# PCBD2 – 4a-hydroxytetrahydrobiopterin dehydratase in Gallus gallus

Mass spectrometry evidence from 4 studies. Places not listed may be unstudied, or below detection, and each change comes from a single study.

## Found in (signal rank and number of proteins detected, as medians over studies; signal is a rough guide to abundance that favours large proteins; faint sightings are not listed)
  DT40 cells | rank 1300 of 6100 (1 study)
  chondrogenic micromass culture | rank 2200 of 5900 (1 study)
  liver | rank 2300 of 5300 (1 study)

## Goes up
  day 6 vs day 1 of chondrogenic culture [chondrogenic micromass cultures from chicken embryonic limb bud chondroprogenitor cells]: 1.7-fold (n=3)

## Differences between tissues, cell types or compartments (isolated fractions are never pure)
  migrasomes (trypsin) vs cell body [Gallus gallus embryo cells]: 1.9-fold higher (n=2)